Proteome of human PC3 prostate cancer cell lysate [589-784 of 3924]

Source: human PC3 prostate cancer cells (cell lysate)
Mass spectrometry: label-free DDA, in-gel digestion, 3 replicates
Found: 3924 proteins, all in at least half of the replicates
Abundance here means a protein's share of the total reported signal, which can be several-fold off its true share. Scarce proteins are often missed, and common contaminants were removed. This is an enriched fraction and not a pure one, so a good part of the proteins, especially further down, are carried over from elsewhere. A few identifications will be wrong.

PEBP1 (Phosphatidylethanolamine-binding protein 1): 0.019%; TOMM70 (Mitochondrial import receptor subunit TOM70): 0.019%; CCAR2 (Cell cycle and apoptosis regulator protein 2): 0.019%; MMUT (Methylmalonyl-CoA mutase, mitochondrial): 0.019%; SURF4 (Surfeit locus protein 4): 0.019%; NRDC (Nardilysin): 0.019%; SDCBP (Syntenin-1): 0.019%; OTUB1 (Ubiquitin thioesterase OTUB1): 0.019%; ERP44 (Endoplasmic reticulum resident protein 44): 0.019%; PSMC4 (26S proteasome regulatory subunit 6B): 0.019%; PSMC5 (26S proteasome regulatory subunit 8): 0.019%; TMEM245 (Transmembrane protein 245): 0.019%; ADAR (Double-stranded RNA-specific adenosine deaminase): 0.019%; DDX6 (Probable ATP-dependent RNA helicase DDX6): 0.019%; UMPS (Uridine 5'-monophosphate synthase): 0.019%; RAE1 (mRNA export factor RAE1): 0.018%; ARHGDIA (Rho GDP-dissociation inhibitor 1): 0.018%; CYCS (Cytochrome c): 0.018%; GET3 (ATPase GET3): 0.018%; MAP2K1 (Dual specificity mitogen-activated protein kinase kinase 1): 0.018%.
ERAP1 (Endoplasmic reticulum aminopeptidase 1): 0.018%; RPS6KA3 (Ribosomal protein S6 kinase alpha-3): 0.018%; TM9SF3 (Transmembrane 9 superfamily member 3): 0.018%; DCTN1 (Dynactin subunit 1): 0.018%; ANXA3 (Annexin A3): 0.018%; CEP290 (Centrosomal protein of 290 kDa): 0.018%; HSD17B4 (Peroxisomal multifunctional enzyme type 2): 0.018%; RNH1 (Ribonuclease inhibitor): 0.018%; YARS1 (Tyrosine--tRNA ligase, cytoplasmic): 0.018%; ARPC4 (Actin-related protein 2/3 complex subunit 4): 0.018%; PSMB6 (Proteasome subunit beta type-6): 0.018%; MYH14 (Myosin-14): 0.018%; MYO1C (Unconventional myosin-Ic): 0.018%; ALDH18A1 (Delta-1-pyrroline-5-carboxylate synthase): 0.018%; RPL11 (Large ribosomal subunit protein uL5): 0.018%; NMT1 (Glycylpeptide N-tetradecanoyltransferase 1): 0.018%; YBX1 (Y-box-binding protein 1): 0.018%; CYFIP1 (Cytoplasmic FMR1-interacting protein 1): 0.018%; EIF4G1 (Eukaryotic translation initiation factor 4 gamma 1): 0.018%; SEPTIN11 (Septin-11): 0.018%.
ATP2B4 (Plasma membrane calcium-transporting ATPase 4): 0.018%; TICAM2 (TIR domain-containing adapter molecule 2): 0.018%; UQCRC1 (Cytochrome b-c1 complex subunit 1, mitochondrial): 0.018%; SUMO2 (Small ubiquitin-related modifier 2): 0.018%; AK4 (Adenylate kinase 4, mitochondrial): 0.018%; ARF4 (ADP-ribosylation factor 4): 0.018%; SSB (Lupus La protein): 0.018%; OPA1 (Dynamin-like GTPase OPA1, mitochondrial): 0.018%; RPS11 (Small ribosomal subunit protein uS17): 0.018%; PDXK (Pyridoxal kinase): 0.018%; YWHAG (14-3-3 protein gamma): 0.018%; ST13 (Hsc70-interacting protein): 0.018%; SART3 (Spliceosome associated factor 3, U4/U6 recycling protein): 0.018%; UBE2N (Ubiquitin-conjugating enzyme E2 N): 0.018%; CPOX (Oxygen-dependent coproporphyrinogen-III oxidase, mitochondrial): 0.018%; RPS3A (Small ribosomal subunit protein eS1): 0.017%; LBR (Delta(14)-sterol reductase LBR): 0.017%; CSTF3 (Cleavage stimulation factor subunit 3): 0.017%; ETF1 (Eukaryotic peptide chain release factor subunit 1): 0.017%; EIF4A2 (Eukaryotic initiation factor 4A-II): 0.017%.
MYO6 (Unconventional myosin-VI): 0.017%; NPLOC4 (Nuclear protein localization protein 4 homolog): 0.017%; DYNC1I2 (Cytoplasmic dynein 1 intermediate chain 2): 0.017%; MACROH2A1 (Core histone macro-H2A.1): 0.017%; SLC33A1 (Acetyl-coenzyme A transporter 1): 0.017%; RPL9 (Large ribosomal subunit protein uL6): 0.017%; SEPTIN2 (Septin-2): 0.017%; PEPD (Xaa-Pro dipeptidase): 0.017%; SMC1A (Structural maintenance of chromosomes protein 1A): 0.017%; GSPT1 (Eukaryotic peptide chain release factor GTP-binding subunit ERF3A): 0.017%; NUP93 (Nuclear pore complex protein Nup93): 0.017%; DNM2 (Dynamin-2): 0.017%; SLC35B2 (Adenosine 3'-phospho 5'-phosphosulfate transporter 1): 0.017%; ICMT (Protein-S-isoprenylcysteine O-methyltransferase): 0.017%; APRT (Adenine phosphoribosyltransferase): 0.017%; NT5C2 (Cytosolic purine 5'-nucleotidase): 0.017%; ARCN1 (Coatomer subunit delta): 0.017%; ANXA4 (Annexin A4): 0.017%; RPL12 (Large ribosomal subunit protein uL11): 0.017%; EEF1A2 (Elongation factor 1-alpha 2): 0.017%.
SMC4 (Structural maintenance of chromosomes protein 4): 0.017%; GPR89B (Golgi pH regulator B): 0.017%; SPCS1 (Signal peptidase complex subunit 1): 0.017%; EHD4 (EH domain-containing protein 4): 0.017%; PTGES3 (Prostaglandin E synthase 3): 0.017%; POR (NADPH--cytochrome P450 reductase): 0.017%; PDS5B (Sister chromatid cohesion protein PDS5 homolog B): 0.017%; RPS8 (Small ribosomal subunit protein eS8): 0.016%; MYDGF (Myeloid-derived growth factor): 0.016%; GFUS (GDP-L-fucose synthase): 0.016%; CWF19L1 (CWF19-like protein 1): 0.016%; AP1B1 (AP-1 complex subunit beta-1): 0.016%; ECH1 (Delta(3,5)-Delta(2,4)-dienoyl-CoA isomerase, mitochondrial): 0.016%; MMP14 (Matrix metalloproteinase-14): 0.016%; PABPC4 (Polyadenylate-binding protein 4): 0.016%; PXDN (Peroxidasin homolog): 0.016%; AGL (Glycogen debranching enzyme): 0.016%; TPM3 (Tropomyosin alpha-3 chain): 0.016%; UBE2O ((E3-independent) E2 ubiquitin-conjugating enzyme): 0.016%; CPNE1 (Copine-1): 0.016%.
ERLIN1 (Erlin-1): 0.016%; EIF6 (Eukaryotic translation initiation factor 6): 0.016%; SLC25A4 (ADP/ATP translocase 1): 0.016%; AK2 (Adenylate kinase 2, mitochondrial): 0.016%; IGF2BP2 (Insulin-like growth factor 2 mRNA-binding protein 2): 0.016%; KDELR2 (ER lumen protein-retaining receptor 2): 0.016%; CACYBP (Calcyclin-binding protein): 0.016%; VAT1 (Synaptic vesicle membrane protein VAT-1 homolog): 0.016%; PSMD7 (26S proteasome non-ATPase regulatory subunit 7): 0.016%; YIPF5 (Protein YIPF5): 0.015%; GYS1 (Glycogen [starch] synthase, muscle): 0.015%; UQCRC2 (Cytochrome b-c1 complex subunit 2, mitochondrial): 0.015%; SEC23A (Protein transport protein Sec23A): 0.015%; TNPO3 (Transportin-3): 0.015%; TBCD (Tubulin-specific chaperone D): 0.015%; GNB2 (Guanine nucleotide-binding protein G(I)/G(S)/G(T) subunit beta-2): 0.015%; SLC27A4 (Long-chain fatty acid transport protein 4): 0.015%; AP2M1 (AP-2 complex subunit mu): 0.015%; SLC25A13 (Electrogenic aspartate/glutamate antiporter SLC25A13, mitochondrial): 0.015%; NDUFS1 (NADH-ubiquinone oxidoreductase 75 kDa subunit, mitochondrial): 0.015%.
HSD17B10 (3-hydroxyacyl-CoA dehydrogenase type-2): 0.015%; GSTM3 (Glutathione S-transferase Mu 3): 0.015%; NONO (Non-POU domain-containing octamer-binding protein): 0.015%; RPS16 (Small ribosomal subunit protein uS9): 0.015%; PARK7 (Parkinson disease protein 7): 0.015%; LAMA3 (Laminin subunit alpha-3): 0.015%; RAB3GAP2 (Rab3 GTPase-activating protein non-catalytic subunit): 0.015%; SRP72 (Signal recognition particle subunit SRP72): 0.015%; CORO1B (Coronin-1B): 0.015%; EIF3E (Eukaryotic translation initiation factor 3 subunit E): 0.015%; RAB1A (Ras-related protein Rab-1A): 0.015%; NAA25 (N-alpha-acetyltransferase 25, NatB auxiliary subunit): 0.015%; ACTR2 (Actin-related protein 2): 0.015%; GFM1 (Elongation factor G, mitochondrial): 0.015%; XPO5 (Exportin-5): 0.014%; SLC12A2 (Solute carrier family 12 member 2): 0.014%; WASHC5 (WASH complex subunit 5): 0.014%; ATAD3A (ATPase family AAA domain-containing protein 3A): 0.014%; TOP2A (DNA topoisomerase 2-alpha): 0.014%; LAP3 (Cytosol aminopeptidase): 0.014%.
LGALS7 (Galectin-7): 0.014%; FXR1 (RNA-binding protein FXR1): 0.014%; ESD (S-formylglutathione hydrolase): 0.014%; TP53I11 (Tumor protein p53-inducible protein 11): 0.014%; CSNK2A1 (Casein kinase II subunit alpha): 0.014%; RPS6 (Small ribosomal subunit protein eS6): 0.014%; HNRNPAB (Heterogeneous nuclear ribonucleoprotein A/B): 0.014%; WDR6 (tRNA (34-2'-O)-methyltransferase regulator WDR6): 0.014%; MAGT1 (Dolichyl-diphosphooligosaccharide--protein glycosyltransferase subunit MAGT1): 0.014%; CAPNS1 (Calpain small subunit 1): 0.014%; LCLAT1 (Lysocardiolipin acyltransferase 1): 0.014%; RPA1 (Replication protein A 70 kDa DNA-binding subunit): 0.014%; PPAT (Amidophosphoribosyltransferase): 0.014%; ATG9A (Autophagy-related protein 9A): 0.014%; MAPK3 (Mitogen-activated protein kinase 3): 0.014%; ROCK2 (Rho-associated protein kinase 2): 0.014%; PNPLA6 (Patatin-like phospholipase domain-containing protein 6): 0.014%; PGLS (6-phosphogluconolactonase): 0.014%; SEPTIN7 (Septin-7): 0.014%; ERP29 (Endoplasmic reticulum resident protein 29): 0.014%.
TAGLN2 (Transgelin-2): 0.014%; TAOK3 (Serine/threonine-protein kinase TAO3): 0.014%; LPCAT3 (Lysophospholipid acyltransferase 5): 0.014%; CDK1 (Cyclin-dependent kinase 1): 0.014%; SSR4 (Translocon-associated protein subunit delta): 0.014%; STAT1 (Signal transducer and activator of transcription 1-alpha/beta): 0.014%; MAL2 (Protein MAL2): 0.014%; EIF3D (Eukaryotic translation initiation factor 3 subunit D): 0.014%; APP (Amyloid-beta precursor protein): 0.014%; PTPRF (Receptor-type tyrosine-protein phosphatase F): 0.014%; ICAM1 (Intercellular adhesion molecule 1): 0.014%; SFN (14-3-3 protein sigma): 0.014%; SORL1 (Sortilin-related receptor): 0.014%; SRP68 (Signal recognition particle subunit SRP68): 0.014%; TPP2 (Tripeptidyl-peptidase 2): 0.013%; CAPZB (F-actin-capping protein subunit beta): 0.013%; LAMP1 (Lysosome-associated membrane glycoprotein 1): 0.013%; CTPS1 (CTP synthase 1): 0.013%; NUP133 (Nuclear pore complex protein Nup133): 0.013%; SEC13 (Protein SEC13 homolog): 0.013%.
WDR36 (WD repeat-containing protein 36): 0.013%; P4HA2 (Prolyl 4-hydroxylase subunit alpha-2): 0.013%; MYO1B (Unconventional myosin-Ib): 0.013%; S100A8 (Protein S100-A8): 0.013%; FKBP10 (Peptidyl-prolyl cis-trans isomerase FKBP10): 0.013%; PSMB7 (Proteasome subunit beta type-7): 0.013%; MCM2 (DNA replication licensing factor MCM2): 0.013%; PSMC3 (26S proteasome regulatory subunit 6A): 0.013%; MAGED2 (Melanoma-associated antigen D2): 0.013%; TSN (Translin): 0.013%; LAMB2 (Laminin subunit beta-2): 0.013%; WARS1 (Tryptophan--tRNA ligase, cytoplasmic): 0.013%; CLUH (Clustered mitochondria protein homolog): 0.013%; ASCC3 (Activating signal cointegrator 1 complex subunit 3): 0.013%; NCKAP1 (Nck-associated protein 1): 0.013%; MPP2 (MAGUK p55 subfamily member 2): 0.013%.